Title: EIF3D (Eukaryotic translation initiation factor 3 subunit D), Cricetulus griseus

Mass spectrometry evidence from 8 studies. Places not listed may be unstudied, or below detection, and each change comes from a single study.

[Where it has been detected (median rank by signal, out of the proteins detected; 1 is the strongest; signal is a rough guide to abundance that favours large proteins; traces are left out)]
V79 cells	no. 200 of 2200 (1 study)
CHO-K1 cells	no. 420 of 3000 (5 studies, 160 to 520)
CHO-K1GS cells	no. 580 of 4700 (1 study)
CHO cells	no. 450 of 1100 (1 study)

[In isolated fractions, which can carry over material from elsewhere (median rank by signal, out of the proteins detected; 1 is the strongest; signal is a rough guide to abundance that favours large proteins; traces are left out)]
CHO cells, subcellular fractions pooled	no. 800 of 4600 (1 study)